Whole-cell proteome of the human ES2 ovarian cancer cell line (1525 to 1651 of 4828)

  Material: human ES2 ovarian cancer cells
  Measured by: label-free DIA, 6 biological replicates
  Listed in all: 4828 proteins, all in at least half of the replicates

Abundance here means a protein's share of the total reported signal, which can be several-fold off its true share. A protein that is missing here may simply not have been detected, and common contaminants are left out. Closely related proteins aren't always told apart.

{"rank": 1525, "gene": "IDH3A", "description": "Isocitrate dehydrogenase [NAD] subunit alpha, mitochondrial", "abundance (ppm)": 90, "found_in": "6/6"}
{"rank": 1526, "gene": "SART3", "description": "Spliceosome associated factor 3, U4/U6 recycling protein", "abundance (ppm)": 90, "found_in": "6/6"}
{"rank": 1527, "gene": "ATP5MF", "description": "ATP synthase F(0) complex subunit f, mitochondrial", "abundance (ppm)": 90, "found_in": "6/6"}
{"rank": 1528, "gene": "ZNF185", "description": "Zinc finger protein 185", "abundance (ppm)": 90, "found_in": "6/6"}
{"rank": 1529, "gene": "SRPRA", "description": "Signal recognition particle receptor subunit alpha", "abundance (ppm)": 90, "found_in": "6/6"}
{"rank": 1530, "gene": "HSPA4L", "description": "Heat shock 70 kDa protein 4L", "abundance (ppm)": 90, "found_in": "6/6"}
{"rank": 1531, "gene": "PMPCB", "description": "Mitochondrial-processing peptidase subunit beta", "abundance (ppm)": 90, "found_in": "6/6"}
{"rank": 1532, "gene": "PLCB3", "description": "1-phosphatidylinositol 4,5-bisphosphate phosphodiesterase beta-3", "abundance (ppm)": 90, "found_in": "6/6"}
{"rank": 1533, "gene": "USO1", "description": "General vesicular transport factor p115", "abundance (ppm)": 90, "found_in": "6/6"}
{"rank": 1534, "gene": "HSPA14", "description": "Heat shock 70 kDa protein 14", "abundance (ppm)": 90, "found_in": "6/6"}
{"rank": 1535, "gene": "TM9SF4", "description": "Transmembrane 9 superfamily member 4", "abundance (ppm)": 90, "found_in": "6/6"}
{"rank": 1536, "gene": "CNOT10", "description": "CCR4-NOT transcription complex subunit 10", "abundance (ppm)": 90, "found_in": "6/6"}
{"rank": 1537, "gene": "UTP15", "description": "U3 small nucleolar RNA-associated protein 15 homolog", "abundance (ppm)": 90, "found_in": "6/6"}
{"rank": 1538, "gene": "SEC63", "description": "Translocation protein SEC63 homolog", "abundance (ppm)": 90, "found_in": "6/6"}
{"rank": 1539, "gene": "PREP", "description": "Prolyl endopeptidase", "abundance (ppm)": 90, "found_in": "6/6"}
{"rank": 1540, "gene": "PMPCA", "description": "Mitochondrial-processing peptidase subunit alpha", "abundance (ppm)": 89, "found_in": "6/6"}
{"rank": 1541, "gene": "PIN4", "description": "Peptidyl-prolyl cis-trans isomerase NIMA-interacting 4", "abundance (ppm)": 89, "found_in": "6/6"}
{"rank": 1542, "gene": "PROCR", "description": "Endothelial protein C receptor", "abundance (ppm)": 89, "found_in": "6/6"}
{"rank": 1543, "gene": "FAM120A", "description": "Constitutive coactivator of PPAR-gamma-like protein 1", "abundance (ppm)": 89, "found_in": "6/6"}
{"rank": 1544, "gene": "MLEC", "description": "Malectin", "abundance (ppm)": 89, "found_in": "6/6"}
{"rank": 1545, "gene": "BLMH", "description": "Bleomycin hydrolase", "abundance (ppm)": 89, "found_in": "6/6"}
{"rank": 1546, "gene": "DDX50", "description": "ATP-dependent RNA helicase DDX50", "abundance (ppm)": 89, "found_in": "6/6"}
{"rank": 1547, "gene": "SEC23A", "description": "Protein transport protein Sec23A", "abundance (ppm)": 89, "found_in": "6/6"}
{"rank": 1548, "gene": "MDC1", "description": "Mediator of DNA damage checkpoint protein 1", "abundance (ppm)": 89, "found_in": "6/6"}
{"rank": 1549, "gene": "XPO7", "description": "Exportin-7", "abundance (ppm)": 89, "found_in": "6/6"}
{"rank": 1550, "gene": "GNAS", "description": "Guanine nucleotide-binding protein G(s) subunit alpha isoforms short", "abundance (ppm)": 89, "found_in": "6/6"}
{"rank": 1551, "gene": "IVD", "description": "Isovaleryl-CoA dehydrogenase, mitochondrial", "abundance (ppm)": 89, "found_in": "6/6"}
{"rank": 1552, "gene": "NELFCD", "description": "Negative elongation factor C/D", "abundance (ppm)": 89, "found_in": "6/6"}
{"rank": 1553, "gene": "CYC1", "description": "Cytochrome c1, heme protein, mitochondrial", "abundance (ppm)": 89, "found_in": "6/6"}
{"rank": 1554, "gene": "SORD", "description": "Sorbitol dehydrogenase", "abundance (ppm)": 89, "found_in": "6/6"}
{"rank": 1555, "gene": "MTCH1", "description": "Mitochondrial carrier homolog 1", "abundance (ppm)": 89, "found_in": "6/6"}
{"rank": 1556, "gene": "TARDBP", "description": "TAR DNA-binding protein 43", "abundance (ppm)": 89, "found_in": "6/6"}
{"rank": 1557, "gene": "OGT", "description": "UDP-N-acetylglucosamine--peptide N-acetylglucosaminyltransferase 110 kDa subunit", "abundance (ppm)": 89, "found_in": "6/6"}
{"rank": 1558, "gene": "MAPK3", "description": "Mitogen-activated protein kinase 3", "abundance (ppm)": 88, "found_in": "6/6"}
{"rank": 1559, "gene": "AP3D1", "description": "AP-3 complex subunit delta-1", "abundance (ppm)": 88, "found_in": "6/6"}
{"rank": 1560, "gene": "CTPS2", "description": "CTP synthase 2", "abundance (ppm)": 88, "found_in": "6/6"}
{"rank": 1561, "gene": "WARS1", "description": "Tryptophan--tRNA ligase, cytoplasmic", "abundance (ppm)": 88, "found_in": "6/6"}
{"rank": 1562, "gene": "CDK9", "description": "Cyclin-dependent kinase 9", "abundance (ppm)": 88, "found_in": "6/6"}
{"rank": 1563, "gene": "TBCD", "description": "Tubulin-specific chaperone D", "abundance (ppm)": 88, "found_in": "6/6"}
{"rank": 1564, "gene": "FOXK1", "description": "Forkhead box protein K1", "abundance (ppm)": 88, "found_in": "6/6"}
{"rank": 1565, "gene": "CAP2", "description": "Adenylyl cyclase-associated protein 2", "abundance (ppm)": 88, "found_in": "6/6"}
{"rank": 1566, "gene": "LAS1L", "description": "Ribosomal biogenesis protein LAS1L", "abundance (ppm)": 88, "found_in": "6/6"}
{"rank": 1567, "gene": "WDR70", "description": "WD repeat-containing protein 70", "abundance (ppm)": 87, "found_in": "6/6"}
{"rank": 1568, "gene": "M6PR", "description": "Cation-dependent mannose-6-phosphate receptor", "abundance (ppm)": 87, "found_in": "6/6"}
{"rank": 1569, "gene": "FMC1", "description": "Protein FMC1 homolog", "abundance (ppm)": 87, "found_in": "6/6"}
{"rank": 1570, "gene": "PRPF3", "description": "U4/U6 small nuclear ribonucleoprotein Prp3", "abundance (ppm)": 87, "found_in": "6/6"}
{"rank": 1571, "gene": "STK25/STK26", "description": "Serine/threonine-protein kinase 25", "abundance (ppm)": 87, "found_in": "6/6"}
{"rank": 1572, "gene": "SLC1A5", "description": "Neutral amino acid transporter B(0)", "abundance (ppm)": 87, "found_in": "6/6"}
{"rank": 1573, "gene": "SPATS2L", "description": "SPATS2-like protein", "abundance (ppm)": 87, "found_in": "6/6"}
{"rank": 1574, "gene": "SLC25A4", "description": "ADP/ATP translocase 1", "abundance (ppm)": 87, "found_in": "6/6"}
{"rank": 1575, "gene": "CCDC47", "description": "PAT complex subunit CCDC47", "abundance (ppm)": 87, "found_in": "6/6"}
{"rank": 1576, "gene": "BACC1", "description": "BPTF-associated chromatin complex component 1", "abundance (ppm)": 87, "found_in": "6/6"}
{"rank": 1577, "gene": "CNP", "description": "2',3'-cyclic-nucleotide 3'-phosphodiesterase", "abundance (ppm)": 87, "found_in": "6/6"}
{"rank": 1578, "gene": "MRPL50", "description": "Large ribosomal subunit protein mL50", "abundance (ppm)": 87, "found_in": "6/6"}
{"rank": 1579, "gene": "DNAAF5", "description": "Dynein axonemal assembly factor 5", "abundance (ppm)": 86, "found_in": "6/6"}
{"rank": 1580, "gene": "SCRIB", "description": "Protein scribble homolog", "abundance (ppm)": 86, "found_in": "6/6"}
{"rank": 1581, "gene": "KBTBD4", "description": "Kelch repeat and BTB domain-containing protein 4", "abundance (ppm)": 86, "found_in": "4/6"}
{"rank": 1582, "gene": "AFG3L2", "description": "Mitochondrial inner membrane m-AAA protease component AFG3L2", "abundance (ppm)": 86, "found_in": "6/6"}
{"rank": 1583, "gene": "CTNNBL1", "description": "Beta-catenin-like protein 1", "abundance (ppm)": 86, "found_in": "6/6"}
{"rank": 1584, "gene": "BTF3", "description": "Transcription factor BTF3", "abundance (ppm)": 86, "found_in": "6/6"}
{"rank": 1585, "gene": "DHPS", "description": "Deoxyhypusine synthase", "abundance (ppm)": 86, "found_in": "6/6"}
{"rank": 1586, "gene": "SF3A3", "description": "Splicing factor 3A subunit 3", "abundance (ppm)": 86, "found_in": "6/6"}
{"rank": 1587, "gene": "NDRG3", "description": "Protein NDRG3", "abundance (ppm)": 86, "found_in": "6/6"}
{"rank": 1588, "gene": "GNS", "description": "N-acetylglucosamine-6-sulfatase", "abundance (ppm)": 86, "found_in": "6/6"}
{"rank": 1589, "gene": "ZNF384", "description": "Zinc finger protein 384", "abundance (ppm)": 86, "found_in": "6/6"}
{"rank": 1590, "gene": "NCAPH", "description": "Condensin complex subunit 2", "abundance (ppm)": 86, "found_in": "6/6"}
{"rank": 1591, "gene": "SRPK1", "description": "SRSF protein kinase 1", "abundance (ppm)": 86, "found_in": "6/6"}
{"rank": 1592, "gene": "SMAP2", "description": "Stromal membrane-associated protein 2", "abundance (ppm)": 86, "found_in": "6/6"}
{"rank": 1593, "gene": "RAVER1", "description": "Ribonucleoprotein PTB-binding 1", "abundance (ppm)": 86, "found_in": "6/6"}
{"rank": 1594, "gene": "H1-10", "description": "Histone H1.10", "abundance (ppm)": 86, "found_in": "6/6"}
{"rank": 1595, "gene": "PCBD2", "description": "Pterin-4-alpha-carbinolamine dehydratase 2", "abundance (ppm)": 86, "found_in": "6/6"}
{"rank": 1596, "gene": "HGH1", "description": "Protein HGH1 homolog", "abundance (ppm)": 86, "found_in": "6/6"}
{"rank": 1597, "gene": "RPL7L1", "description": "Ribosomal protein uL30-like", "abundance (ppm)": 86, "found_in": "6/6"}
{"rank": 1598, "gene": "DCAF13", "description": "DDB1- and CUL4-associated factor 13", "abundance (ppm)": 86, "found_in": "6/6"}
{"rank": 1599, "gene": "ACAD9", "description": "Complex I assembly factor ACAD9, mitochondrial", "abundance (ppm)": 85, "found_in": "6/6"}
{"rank": 1600, "gene": "NOLC1", "description": "Nucleolar and coiled-body phosphoprotein 1", "abundance (ppm)": 85, "found_in": "6/6"}
{"rank": 1601, "gene": "HYPK", "description": "Huntingtin-interacting protein K", "abundance (ppm)": 85, "found_in": "6/6"}
{"rank": 1602, "gene": "NOP14", "description": "Nucleolar protein 14", "abundance (ppm)": 85, "found_in": "6/6"}
{"rank": 1603, "gene": "CPSF2", "description": "Cleavage and polyadenylation specificity factor subunit 2", "abundance (ppm)": 85, "found_in": "6/6"}
{"rank": 1604, "gene": "PPIL4", "description": "Peptidyl-prolyl cis-trans isomerase-like 4", "abundance (ppm)": 85, "found_in": "6/6"}
{"rank": 1605, "gene": "LUC7L2", "description": "Putative RNA-binding protein Luc7-like 2", "abundance (ppm)": 85, "found_in": "6/6"}
{"rank": 1606, "gene": "PPFIA1", "description": "Liprin-alpha-1", "abundance (ppm)": 85, "found_in": "6/6"}
{"rank": 1607, "gene": "CLIP1", "description": "CAP-Gly domain-containing linker protein 1", "abundance (ppm)": 85, "found_in": "6/6"}
{"rank": 1608, "gene": "SPCS3", "description": "Signal peptidase complex subunit 3", "abundance (ppm)": 85, "found_in": "6/6"}
{"rank": 1609, "gene": "NPM3", "description": "Nucleoplasmin-3", "abundance (ppm)": 85, "found_in": "6/6"}
{"rank": 1610, "gene": "DDX56", "description": "Probable ATP-dependent RNA helicase DDX56", "abundance (ppm)": 85, "found_in": "6/6"}
{"rank": 1611, "gene": "LSG1", "description": "Large subunit GTPase 1 homolog", "abundance (ppm)": 84, "found_in": "6/6"}
{"rank": 1612, "gene": "PRXL2A", "description": "Peroxiredoxin-like 2A", "abundance (ppm)": 84, "found_in": "6/6"}
{"rank": 1613, "gene": "OPA1", "description": "Dynamin-like GTPase OPA1, mitochondrial", "abundance (ppm)": 84, "found_in": "6/6"}
{"rank": 1614, "gene": "PACSIN2", "description": "Protein kinase C and casein kinase substrate in neurons protein 2", "abundance (ppm)": 84, "found_in": "6/6"}
{"rank": 1615, "gene": "CAT", "description": "Catalase", "abundance (ppm)": 84, "found_in": "6/6"}
{"rank": 1616, "gene": "VRK1", "description": "Serine/threonine-protein kinase VRK1", "abundance (ppm)": 84, "found_in": "6/6"}
{"rank": 1617, "gene": "NEXN", "description": "Nexilin", "abundance (ppm)": 84, "found_in": "6/6"}
{"rank": 1618, "gene": "LMCD1", "description": "LIM and cysteine-rich domains protein 1", "abundance (ppm)": 84, "found_in": "6/6"}
{"rank": 1619, "gene": "CCDC9", "description": "Coiled-coil domain-containing protein 9", "abundance (ppm)": 84, "found_in": "6/6"}
{"rank": 1620, "gene": "OGA", "description": "Protein O-GlcNAcase", "abundance (ppm)": 84, "found_in": "6/6"}
{"rank": 1621, "gene": "SUCLG2", "description": "Succinate--CoA ligase [GDP-forming] subunit beta, mitochondrial", "abundance (ppm)": 84, "found_in": "6/6"}
{"rank": 1622, "gene": "CCAR2", "description": "Cell cycle and apoptosis regulator protein 2", "abundance (ppm)": 84, "found_in": "6/6"}
{"rank": 1623, "gene": "POLD2", "description": "DNA polymerase delta subunit 2", "abundance (ppm)": 84, "found_in": "6/6"}
{"rank": 1624, "gene": "CTNNA1", "description": "Catenin alpha-1", "abundance (ppm)": 84, "found_in": "6/6"}
{"rank": 1625, "gene": "NAE1", "description": "NEDD8-activating enzyme E1 regulatory subunit", "abundance (ppm)": 84, "found_in": "6/6"}
{"rank": 1626, "gene": "PGM1", "description": "Phosphoglucomutase-1", "abundance (ppm)": 84, "found_in": "6/6"}
{"rank": 1627, "gene": "ABCB7", "description": "Iron-sulfur clusters transporter ABCB7, mitochondrial", "abundance (ppm)": 84, "found_in": "6/6"}
{"rank": 1628, "gene": "PPP2R5D", "description": "Serine/threonine-protein phosphatase 2A 56 kDa regulatory subunit delta isoform", "abundance (ppm)": 84, "found_in": "6/6"}
{"rank": 1629, "gene": "MRPS16", "description": "Small ribosomal subunit protein bS16m", "abundance (ppm)": 84, "found_in": "6/6"}
{"rank": 1630, "gene": "CHD1L", "description": "Chromodomain-helicase-DNA-binding protein 1-like", "abundance (ppm)": 84, "found_in": "6/6"}
{"rank": 1631, "gene": "FOSL1", "description": "Fos-related antigen 1", "abundance (ppm)": 83, "found_in": "6/6"}
{"rank": 1632, "gene": "SACM1L", "description": "Phosphatidylinositol-3-phosphatase SAC1", "abundance (ppm)": 83, "found_in": "6/6"}
{"rank": 1633, "gene": "ENSA", "description": "Alpha-endosulfine", "abundance (ppm)": 83, "found_in": "6/6"}
{"rank": 1634, "gene": "NENF", "description": "Neudesin", "abundance (ppm)": 83, "found_in": "6/6"}
{"rank": 1635, "gene": "POLDIP3", "description": "Polymerase delta-interacting protein 3", "abundance (ppm)": 83, "found_in": "6/6"}
{"rank": 1636, "gene": "BMS1", "description": "Ribosome biogenesis protein BMS1 homolog", "abundance (ppm)": 83, "found_in": "6/6"}
{"rank": 1637, "gene": "ACADVL", "description": "Very long-chain specific acyl-CoA dehydrogenase, mitochondrial", "abundance (ppm)": 83, "found_in": "6/6"}
{"rank": 1638, "gene": "COPG2", "description": "Coatomer subunit gamma-2", "abundance (ppm)": 83, "found_in": "6/6"}
{"rank": 1639, "gene": "SMCHD1", "description": "Structural maintenance of chromosomes flexible hinge domain-containing protein 1", "abundance (ppm)": 83, "found_in": "6/6"}
{"rank": 1640, "gene": "P4HA1", "description": "Prolyl 4-hydroxylase subunit alpha-1", "abundance (ppm)": 83, "found_in": "6/6"}
{"rank": 1641, "gene": "PHF6", "description": "PHD finger protein 6", "abundance (ppm)": 83, "found_in": "6/6"}
{"rank": 1642, "gene": "KIF2C", "description": "Kinesin-like protein KIF2C", "abundance (ppm)": 83, "found_in": "6/6"}
{"rank": 1643, "gene": "THEM6", "description": "Protein THEM6", "abundance (ppm)": 83, "found_in": "6/6"}
{"rank": 1644, "gene": "UBR4", "description": "E3 ubiquitin-protein ligase UBR4", "abundance (ppm)": 83, "found_in": "6/6"}
{"rank": 1645, "gene": "CDC73", "description": "Parafibromin", "abundance (ppm)": 83, "found_in": "6/6"}
{"rank": 1646, "gene": "POLR1D", "description": "DNA-directed RNA polymerases I and III subunit RPAC2", "abundance (ppm)": 83, "found_in": "6/6"}
{"rank": 1647, "gene": "AP3M1", "description": "AP-3 complex subunit mu-1", "abundance (ppm)": 83, "found_in": "6/6"}
{"rank": 1648, "gene": "DPP9", "description": "Dipeptidyl peptidase 9", "abundance (ppm)": 83, "found_in": "6/6"}
{"rank": 1649, "gene": "EXOSC8", "description": "Exosome complex component RRP43", "abundance (ppm)": 83, "found_in": "6/6"}
{"rank": 1650, "gene": "DOCK7", "description": "Dedicator of cytokinesis protein 7", "abundance (ppm)": 83, "found_in": "6/6"}
{"rank": 1651, "gene": "SHC1", "description": "SHC-transforming protein 1", "abundance (ppm)": 83, "found_in": "6/6"}